Title: PIH1D1/2/3 CS-like domain-containing protein (TCDM_06490), Trypanosoma cruzi [V5BBV3]

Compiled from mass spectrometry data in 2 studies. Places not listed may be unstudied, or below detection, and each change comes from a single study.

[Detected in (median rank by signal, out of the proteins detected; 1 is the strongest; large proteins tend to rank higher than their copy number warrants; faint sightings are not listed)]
cultured cells	#2000 of 3400 (2 studies, 1500 to 2500)

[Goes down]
metacyclic trypomastigotes vs epimastigotes, in Trypanosoma cruzi Sylvio X10 metacyclic trypomastigotes purified from culture vs Trypanosoma cruzi Sylvio X10 epimastigotes from axenic culture: 1.4-fold (n=4)
amastigotes vs epimastigotes, in Trypanosoma cruzi Sylvio X10 amastigotes purified from infected H9-C2 cardiomyocyte cultures vs Trypanosoma cruzi Sylvio X10 epimastigotes from axenic culture: 2.7-fold (n=4)
cell-derived trypomastigotes vs epimastigotes, in Trypanosoma cruzi Sylvio X10 cell culture-derived trypomastigotes from infected H9-C2 cardiomyocyte cultures vs Trypanosoma cruzi Sylvio X10 epimastigotes from axenic culture: 1.5-fold (n=4)